Title: Crlf1 (Cytokine receptor-like factor 1) in Rattus norvegicus

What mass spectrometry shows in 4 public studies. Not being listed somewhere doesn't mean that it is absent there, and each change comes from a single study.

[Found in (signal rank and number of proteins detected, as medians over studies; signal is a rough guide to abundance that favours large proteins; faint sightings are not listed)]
bone marrow mesenchymal stromal cells — rank 3900 of 7300 (1 study)

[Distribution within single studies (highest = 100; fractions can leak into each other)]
microvascular fragment spheroids 100

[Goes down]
angiotumoroid (tumor cells plus microvascular fragments) vs microvascular fragment spheroid, in angiotumoroids of primary rat breast tumor cells co-cultured with adipose-derived microvascular fragments in low-attachment culture vs spheroids of rat adipose-derived microvascular fragments grown in low-attachment culture: quantified only in MVF spheroid (n=4)
NHE6 knockout vs wild type, in hippocampus of 8.5-month-old male rats: 1.5-fold (n=7)
6 h after oleic acid vs before treatment, in lung tissue of rats: 1.5-fold (n=3)